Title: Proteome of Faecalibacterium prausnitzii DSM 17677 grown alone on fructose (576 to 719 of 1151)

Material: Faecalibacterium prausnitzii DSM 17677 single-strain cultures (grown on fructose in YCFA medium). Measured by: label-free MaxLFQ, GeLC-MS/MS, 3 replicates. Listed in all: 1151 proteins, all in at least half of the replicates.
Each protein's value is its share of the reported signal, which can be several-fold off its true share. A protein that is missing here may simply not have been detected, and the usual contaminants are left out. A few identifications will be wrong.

{"rank": 576, "id": "WP_035394038.1", "protein_name": "Stp1/IreP family PP2C-type Ser/Thr phosphatase", "share (ppm)": 150, "detected_in": "3/3"}
{"rank": 577, "id": "WP_005934168.1", "protein_name": "1-deoxy-D-xylulose-5-phosphate synthase", "share (ppm)": 150, "detected_in": "3/3"}
{"rank": 578, "id": "WP_035394001.1", "protein_name": "dUTP diphosphatase", "share (ppm)": 150, "detected_in": "3/3"}
{"rank": 579, "id": "WP_005934334.1", "protein_name": "transcriptional repressor NrdR", "share (ppm)": 150, "detected_in": "3/3"}
{"rank": 580, "id": "WP_005936443.1", "protein_name": "RrF2 family transcriptional regulator", "share (ppm)": 150, "detected_in": "3/3"}
{"rank": 581, "id": "WP_099357299.1", "protein_name": "excinuclease ABC subunit UvrA", "share (ppm)": 150, "detected_in": "3/3"}
{"rank": 582, "id": "WP_005929072.1", "protein_name": "magnesium transporter", "share (ppm)": 140, "detected_in": "3/3"}
{"rank": 583, "id": "WP_035393196.1", "protein_name": "16S rRNA (uracil(1498)-N(3))-methyltransferase", "share (ppm)": 140, "detected_in": "3/3"}
{"rank": 584, "id": "WP_005934864.1", "protein_name": "energy-coupling factor transporter ATPase", "share (ppm)": 140, "detected_in": "3/3"}
{"rank": 585, "id": "WP_005934856.1", "protein_name": "glycosyltransferase family 2 protein", "share (ppm)": 140, "detected_in": "3/3"}
{"rank": 586, "id": "WP_099357252.1", "protein_name": "exonuclease domain-containing protein", "share (ppm)": 140, "detected_in": "3/3"}
{"rank": 587, "id": "WP_005931199.1", "protein_name": "glutamate racemase", "share (ppm)": 140, "detected_in": "3/3"}
{"rank": 588, "id": "WP_035394006.1", "protein_name": "Zn-dependent alcohol dehydrogenase", "share (ppm)": 140, "detected_in": "3/3"}
{"rank": 589, "id": "WP_035393427.1", "protein_name": "acetyltransferase", "share (ppm)": 140, "detected_in": "3/3"}
{"rank": 590, "id": "WP_005935909.1", "protein_name": "hypothetical protein", "share (ppm)": 140, "detected_in": "3/3"}
{"rank": 591, "id": "WP_035393349.1", "protein_name": "M15 family metallopeptidase", "share (ppm)": 140, "detected_in": "3/3"}
{"rank": 592, "id": "WP_005931300.1", "protein_name": "zinc dependent phospholipase C family protein", "share (ppm)": 140, "detected_in": "3/3"}
{"rank": 593, "id": "WP_005936432.1", "protein_name": "AAA family ATPase", "share (ppm)": 140, "detected_in": "3/3"}
{"rank": 594, "id": "WP_005934762.1", "protein_name": "type I restriction-modification system subunit M", "share (ppm)": 140, "detected_in": "3/3"}
{"rank": 595, "id": "WP_005935331.1", "protein_name": "hypothetical protein", "share (ppm)": 140, "detected_in": "3/3"}
{"rank": 596, "id": "WP_005928891.1", "protein_name": "Metal-dependent protein hydrolase", "share (ppm)": 140, "detected_in": "3/3"}
{"rank": 597, "id": "WP_005932176.1", "protein_name": "DUF3783 domain-containing protein", "share (ppm)": 130, "detected_in": "3/3"}
{"rank": 598, "id": "WP_005929053.1", "protein_name": "YfcE family phosphodiesterase", "share (ppm)": 130, "detected_in": "3/3"}
{"rank": 599, "id": "WP_035393594.1", "protein_name": "transcriptional regulator", "share (ppm)": 130, "detected_in": "3/3"}
{"rank": 600, "id": "WP_005934683.1", "protein_name": "helix-turn-helix domain-containing protein", "share (ppm)": 130, "detected_in": "3/3"}
{"rank": 601, "id": "WP_005930949.1", "protein_name": "PAS domain-containing protein", "share (ppm)": 130, "detected_in": "3/3"}
{"rank": 602, "id": "WP_005934652.1", "protein_name": "GNAT family N-acetyltransferase", "share (ppm)": 130, "detected_in": "3/3"}
{"rank": 603, "id": "WP_005933144.1", "protein_name": "ABC transporter ATP-binding protein", "share (ppm)": 130, "detected_in": "3/3"}
{"rank": 604, "id": "WP_005922666.1", "protein_name": "ThiF family adenylyltransferase", "share (ppm)": 130, "detected_in": "3/3"}
{"rank": 605, "id": "WP_035394104.1", "protein_name": "YqeG family HAD IIIA-type phosphatase", "share (ppm)": 130, "detected_in": "3/3"}
{"rank": 606, "id": "WP_005932969.1", "protein_name": "agmatinase", "share (ppm)": 130, "detected_in": "3/3"}
{"rank": 607, "id": "WP_005934838.1", "protein_name": "LacI family transcriptional regulator", "share (ppm)": 130, "detected_in": "3/3"}
{"rank": 608, "id": "WP_005929187.1", "protein_name": "hypothetical protein", "share (ppm)": 130, "detected_in": "3/3"}
{"rank": 609, "id": "WP_035393253.1", "protein_name": "tRNA glutamyl-Q(34) synthetase GluQRS", "share (ppm)": 130, "detected_in": "2/3"}
{"rank": 610, "id": "WP_005933052.1", "protein_name": "TlpA family protein disulfide reductase", "share (ppm)": 130, "detected_in": "3/3"}
{"rank": 611, "id": "WP_005935899.1", "protein_name": "cell division protein FtsK", "share (ppm)": 130, "detected_in": "3/3"}
{"rank": 612, "id": "WP_035394343.1", "protein_name": "23S rRNA (uracil(1939)-C(5))-methyltransferase RlmD", "share (ppm)": 130, "detected_in": "2/3"}
{"rank": 613, "id": "WP_005932961.1", "protein_name": "carbohydrate ABC transporter substrate-binding protein", "share (ppm)": 130, "detected_in": "3/3"}
{"rank": 614, "id": "WP_005933447.1", "protein_name": "nucleoside kinase", "share (ppm)": 130, "detected_in": "3/3"}
{"rank": 615, "id": "WP_082210771.1", "protein_name": "collagen-like protein", "share (ppm)": 130, "detected_in": "3/3"}
{"rank": 616, "id": "WP_005934492.1", "protein_name": "glutamine synthetase", "share (ppm)": 130, "detected_in": "3/3"}
{"rank": 617, "id": "WP_005928993.1", "protein_name": "L-serine ammonia-lyase, iron-sulfur-dependent, subunit beta", "share (ppm)": 130, "detected_in": "3/3"}
{"rank": 618, "id": "WP_005934523.1", "protein_name": "rhodanese-like domain-containing protein", "share (ppm)": 130, "detected_in": "3/3"}
{"rank": 619, "id": "WP_005932907.1", "protein_name": "hypothetical protein", "share (ppm)": 130, "detected_in": "3/3"}
{"rank": 620, "id": "WP_005934487.1", "protein_name": "class I SAM-dependent rRNA methyltransferase", "share (ppm)": 130, "detected_in": "3/3"}
{"rank": 621, "id": "WP_005931309.1", "protein_name": "DegV family protein", "share (ppm)": 130, "detected_in": "3/3"}
{"rank": 622, "id": "WP_005933082.1", "protein_name": "ATP synthase F1 subunit gamma", "share (ppm)": 130, "detected_in": "3/3"}
{"rank": 623, "id": "WP_035394851.1", "protein_name": "antibiotic biosynthesis monooxygenase", "share (ppm)": 130, "detected_in": "3/3"}
{"rank": 624, "id": "WP_005934594.1", "protein_name": "DUF262 domain-containing protein", "share (ppm)": 120, "detected_in": "3/3"}
{"rank": 625, "id": "WP_005932756.1", "protein_name": "purine permease", "share (ppm)": 120, "detected_in": "3/3"}
{"rank": 626, "id": "WP_035394827.1", "protein_name": "rubrerythrin family protein", "share (ppm)": 120, "detected_in": "3/3"}
{"rank": 627, "id": "WP_035394927.1", "protein_name": "ATP-binding domain-containing protein", "share (ppm)": 120, "detected_in": "3/3"}
{"rank": 628, "id": "WP_005930988.1", "protein_name": "Trk system potassium transporter TrkA", "share (ppm)": 120, "detected_in": "3/3"}
{"rank": 629, "id": "WP_005929319.1", "protein_name": "ABC transporter ATP-binding protein", "share (ppm)": 120, "detected_in": "3/3"}
{"rank": 630, "id": "WP_005934865.1", "protein_name": "SAM-dependent methyltransferase", "share (ppm)": 120, "detected_in": "3/3"}
{"rank": 631, "id": "WP_005934257.1", "protein_name": "", "share (ppm)": 120, "detected_in": "3/3"}
{"rank": 632, "id": "WP_005931448.1", "protein_name": "PAC domain protein", "share (ppm)": 120, "detected_in": "3/3"}
{"rank": 633, "id": "WP_005933894.1", "protein_name": "Mrp/NBP35 family ATP-binding protein", "share (ppm)": 120, "detected_in": "3/3"}
{"rank": 634, "id": "WP_005928402.1", "protein_name": "peptide chain release factor 3", "share (ppm)": 120, "detected_in": "3/3"}
{"rank": 635, "id": "WP_005936167.1", "protein_name": "OadG family protein", "share (ppm)": 120, "detected_in": "3/3"}
{"rank": 636, "id": "WP_005932333.1", "protein_name": "cell division protein ZapA", "share (ppm)": 120, "detected_in": "3/3"}
{"rank": 637, "id": "WP_005931054.1", "protein_name": "S-ribosylhomocysteine lyase", "share (ppm)": 120, "detected_in": "3/3"}
{"rank": 638, "id": "WP_005932603.1", "protein_name": "ribonuclease R", "share (ppm)": 120, "detected_in": "3/3"}
{"rank": 639, "id": "WP_035394357.1", "protein_name": "alpha/beta hydrolase", "share (ppm)": 120, "detected_in": "3/3"}
{"rank": 640, "id": "WP_005929057.1", "protein_name": "biotin--[acetyl-CoA-carboxylase] ligase", "share (ppm)": 120, "detected_in": "3/3"}
{"rank": 641, "id": "WP_005930152.1", "protein_name": "aminotransferase class V-fold PLP-dependent enzyme", "share (ppm)": 120, "detected_in": "3/3"}
{"rank": 642, "id": "WP_035393312.1", "protein_name": "tRNA 2-thiouridine(34) synthase MnmA", "share (ppm)": 120, "detected_in": "3/3"}
{"rank": 643, "id": "WP_099357268.1", "protein_name": "hypothetical protein", "share (ppm)": 120, "detected_in": "3/3"}
{"rank": 644, "id": "WP_005932585.1", "protein_name": "AAA family ATPase", "share (ppm)": 120, "detected_in": "3/3"}
{"rank": 645, "id": "WP_005934708.1", "protein_name": "diguanylate cyclase", "share (ppm)": 110, "detected_in": "3/3"}
{"rank": 646, "id": "WP_005934478.1", "protein_name": "RNA methyltransferase", "share (ppm)": 110, "detected_in": "3/3"}
{"rank": 647, "id": "WP_099357346.1", "protein_name": "GntR family transcriptional regulator", "share (ppm)": 110, "detected_in": "3/3"}
{"rank": 648, "id": "WP_005931892.1", "protein_name": "molybdate ABC transporter substrate-binding protein", "share (ppm)": 110, "detected_in": "3/3"}
{"rank": 649, "id": "WP_005928869.1", "protein_name": "N-acetyl-gamma-glutamyl-phosphate reductase", "share (ppm)": 110, "detected_in": "3/3"}
{"rank": 650, "id": "WP_005932972.1", "protein_name": "aminotransferase class I/II-fold pyridoxal phosphate-dependent enzyme", "share (ppm)": 110, "detected_in": "3/3"}
{"rank": 651, "id": "WP_005932729.1", "protein_name": "pyrroline-5-carboxylate reductase", "share (ppm)": 110, "detected_in": "3/3"}
{"rank": 652, "id": "WP_035394831.1", "protein_name": "Ig domain-containing protein", "share (ppm)": 110, "detected_in": "3/3"}
{"rank": 653, "id": "WP_005933113.1", "protein_name": "topoisomerase IV", "share (ppm)": 110, "detected_in": "3/3"}
{"rank": 654, "id": "WP_005935280.1", "protein_name": "NCS2 family permease", "share (ppm)": 110, "detected_in": "3/3"}
{"rank": 655, "id": "WP_035393799.1", "protein_name": "ATP-binding protein", "share (ppm)": 110, "detected_in": "3/3"}
{"rank": 656, "id": "WP_099357325.1", "protein_name": "sodium ion-translocating decarboxylase subunit beta", "share (ppm)": 110, "detected_in": "2/3"}
{"rank": 657, "id": "WP_099357279.1", "protein_name": "molecular chaperone DnaK", "share (ppm)": 110, "detected_in": "3/3"}
{"rank": 658, "id": "WP_005929247.1", "protein_name": "type III pantothenate kinase", "share (ppm)": 110, "detected_in": "3/3"}
{"rank": 659, "id": "WP_035394323.1", "protein_name": "4-alpha-glucanotransferase", "share (ppm)": 110, "detected_in": "3/3"}
{"rank": 660, "id": "WP_005932247.1", "protein_name": "ABC transporter permease", "share (ppm)": 110, "detected_in": "3/3"}
{"rank": 661, "id": "WP_005934643.1", "protein_name": "twin-arginine translocase TatA/TatE family subunit", "share (ppm)": 110, "detected_in": "3/3"}
{"rank": 662, "id": "WP_005932123.1", "protein_name": "glutamine--fructose-6-phosphate transaminase (isomerizing)", "share (ppm)": 110, "detected_in": "3/3"}
{"rank": 663, "id": "WP_005932296.1", "protein_name": "acyl carrier protein", "share (ppm)": 110, "detected_in": "3/3"}
{"rank": 664, "id": "WP_005932044.1", "protein_name": "nucleoid-associated protein", "share (ppm)": 110, "detected_in": "3/3"}
{"rank": 665, "id": "WP_035394385.1", "protein_name": "ACT domain-containing protein", "share (ppm)": 110, "detected_in": "3/3"}
{"rank": 666, "id": "WP_098924759.1", "protein_name": "ABC transporter permease", "share (ppm)": 110, "detected_in": "3/3"}
{"rank": 667, "id": "WP_005934433.1", "protein_name": "lipolytic enzyme, G-D-S-L", "share (ppm)": 110, "detected_in": "3/3"}
{"rank": 668, "id": "WP_005935632.1", "protein_name": "hypothetical protein", "share (ppm)": 110, "detected_in": "3/3"}
{"rank": 669, "id": "WP_099357191.1", "protein_name": "xanthine dehydrogenase", "share (ppm)": 110, "detected_in": "3/3"}
{"rank": 670, "id": "WP_005932859.1", "protein_name": "HAD hydrolase-like protein", "share (ppm)": 110, "detected_in": "3/3"}
{"rank": 671, "id": "WP_005934956.1", "protein_name": "acyl--CoA ligase", "share (ppm)": 110, "detected_in": "3/3"}
{"rank": 672, "id": "WP_005928946.1", "protein_name": "DEAD/DEAH box helicase family protein", "share (ppm)": 110, "detected_in": "3/3"}
{"rank": 673, "id": "WP_005924829.1", "protein_name": "type II toxin-antitoxin system RelB/DinJ family antitoxin", "share (ppm)": 110, "detected_in": "3/3"}
{"rank": 674, "id": "WP_005936003.1", "protein_name": "ABC transporter ATP-binding protein", "share (ppm)": 110, "detected_in": "3/3"}
{"rank": 675, "id": "WP_005934710.1", "protein_name": "alanyl-tRNA editing protein", "share (ppm)": 110, "detected_in": "3/3"}
{"rank": 676, "id": "WP_005930465.1", "protein_name": "2-hydroxyglutaryl-CoA dehydratase", "share (ppm)": 110, "detected_in": "3/3"}
{"rank": 677, "id": "WP_005928399.1", "protein_name": "aldo/keto reductase", "share (ppm)": 100, "detected_in": "3/3"}
{"rank": 678, "id": "WP_005931155.1", "protein_name": "hypothetical protein", "share (ppm)": 100, "detected_in": "3/3"}
{"rank": 679, "id": "WP_005930182.1", "protein_name": "NADP-dependent isocitrate dehydrogenase", "share (ppm)": 100, "detected_in": "3/3"}
{"rank": 680, "id": "WP_005930495.1", "protein_name": "galactokinase", "share (ppm)": 100, "detected_in": "3/3"}
{"rank": 681, "id": "WP_099357218.1", "protein_name": "M23 family metallopeptidase", "share (ppm)": 100, "detected_in": "3/3"}
{"rank": 682, "id": "WP_005928914.1", "protein_name": "branched-chain amino acid aminotransferase", "share (ppm)": 100, "detected_in": "3/3"}
{"rank": 683, "id": "WP_005934960.1", "protein_name": "hypothetical protein", "share (ppm)": 100, "detected_in": "3/3"}
{"rank": 684, "id": "WP_035393327.1", "protein_name": "3-phosphoserine/phosphohydroxythreonine transaminase", "share (ppm)": 100, "detected_in": "3/3"}
{"rank": 685, "id": "WP_005930230.1", "protein_name": "serine hydrolase", "share (ppm)": 100, "detected_in": "3/3"}
{"rank": 686, "id": "WP_005931030.1", "protein_name": "NAD(+) synthase", "share (ppm)": 100, "detected_in": "3/3"}
{"rank": 687, "id": "WP_035393431.1", "protein_name": "glycosyltransferase", "share (ppm)": 99, "detected_in": "3/3"}
{"rank": 688, "id": "WP_005931522.1", "protein_name": "hypothetical protein", "share (ppm)": 99, "detected_in": "3/3"}
{"rank": 689, "id": "WP_005932854.1", "protein_name": "GNAT family N-acetyltransferase", "share (ppm)": 98, "detected_in": "3/3"}
{"rank": 690, "id": "WP_005933436.1", "protein_name": "D-tyrosyl-tRNA(Tyr) deacylase", "share (ppm)": 98, "detected_in": "3/3"}
{"rank": 691, "id": "WP_005935323.1", "protein_name": "hypothetical protein", "share (ppm)": 98, "detected_in": "3/3"}
{"rank": 692, "id": "WP_005934242.1", "protein_name": "Gfo/Idh/MocA family oxidoreductase", "share (ppm)": 98, "detected_in": "3/3"}
{"rank": 693, "id": "WP_035394230.1", "protein_name": "TetR family transcriptional regulator", "share (ppm)": 97, "detected_in": "3/3"}
{"rank": 694, "id": "WP_035394063.1", "protein_name": "peptide chain release factor 1", "share (ppm)": 97, "detected_in": "3/3"}
{"rank": 695, "id": "WP_005932875.1", "protein_name": "class I SAM-dependent methyltransferase", "share (ppm)": 97, "detected_in": "3/3"}
{"rank": 696, "id": "WP_005935536.1", "protein_name": "phosphate acyltransferase PlsX", "share (ppm)": 96, "detected_in": "3/3"}
{"rank": 697, "id": "WP_005929262.1", "protein_name": "DEAD/DEAH box helicase", "share (ppm)": 96, "detected_in": "3/3"}
{"rank": 698, "id": "WP_005928410.1", "protein_name": "PDZ domain-containing protein", "share (ppm)": 95, "detected_in": "3/3"}
{"rank": 699, "id": "WP_005932843.1", "protein_name": "HAD family phosphatase", "share (ppm)": 95, "detected_in": "3/3"}
{"rank": 700, "id": "WP_005929471.1", "protein_name": "phosphoglycerate dehydrogenase", "share (ppm)": 95, "detected_in": "3/3"}
{"rank": 701, "id": "WP_005933084.1", "protein_name": "F0F1 ATP synthase subunit B", "share (ppm)": 95, "detected_in": "3/3"}
{"rank": 702, "id": "WP_005935600.1", "protein_name": "4-(cytidine 5'-diphospho)-2-C-methyl-D-erythritol kinase", "share (ppm)": 95, "detected_in": "3/3"}
{"rank": 703, "id": "WP_005935071.1", "protein_name": "Bro-N domain-containing protein", "share (ppm)": 95, "detected_in": "3/3"}
{"rank": 704, "id": "WP_035395067.1", "protein_name": "ATP-dependent chaperone ClpB", "share (ppm)": 94, "detected_in": "3/3"}
{"rank": 705, "id": "WP_005932777.1", "protein_name": "DUF4364 family protein", "share (ppm)": 93, "detected_in": "3/3"}
{"rank": 706, "id": "WP_005929222.1", "protein_name": "AAA family ATPase", "share (ppm)": 93, "detected_in": "3/3"}
{"rank": 707, "id": "WP_005928866.1", "protein_name": "bifunctional glutamate N-acetyltransferase/amino-acid acetyltransferase ArgJ", "share (ppm)": 93, "detected_in": "3/3"}
{"rank": 708, "id": "WP_035393175.1", "protein_name": "1-acyl-sn-glycerol-3-phosphate acyltransferase", "share (ppm)": 93, "detected_in": "3/3"}
{"rank": 709, "id": "WP_005922676.1", "protein_name": "hypothetical protein", "share (ppm)": 93, "detected_in": "3/3"}
{"rank": 710, "id": "WP_035393233.1", "protein_name": "stage 0 sporulation family protein", "share (ppm)": 93, "detected_in": "3/3"}
{"rank": 711, "id": "WP_005928872.1", "protein_name": "argininosuccinate lyase", "share (ppm)": 92, "detected_in": "3/3"}
{"rank": 712, "id": "WP_005934470.1", "protein_name": "MBL fold metallo-hydrolase", "share (ppm)": 92, "detected_in": "3/3"}
{"rank": 713, "id": "WP_005932725.1", "protein_name": "glutamate-5-semialdehyde dehydrogenase", "share (ppm)": 92, "detected_in": "3/3"}
{"rank": 714, "id": "WP_005929155.1", "protein_name": "YidC/Oxa1 family membrane protein insertase", "share (ppm)": 91, "detected_in": "3/3"}
{"rank": 715, "id": "WP_005935543.1", "protein_name": "type I DNA topoisomerase", "share (ppm)": 91, "detected_in": "3/3"}
{"rank": 716, "id": "WP_035395023.1", "protein_name": "ABC transporter ATP-binding protein", "share (ppm)": 91, "detected_in": "3/3"}
{"rank": 717, "id": "WP_035393693.1", "protein_name": "peptidase M16", "share (ppm)": 91, "detected_in": "3/3"}
{"rank": 718, "id": "WP_035394624.1", "protein_name": "heat-inducible transcription repressor HrcA", "share (ppm)": 90, "detected_in": "3/3"}
{"rank": 719, "id": "WP_005928422.1", "protein_name": "prephenate dehydrogenase", "share (ppm)": 90, "detected_in": "3/3"}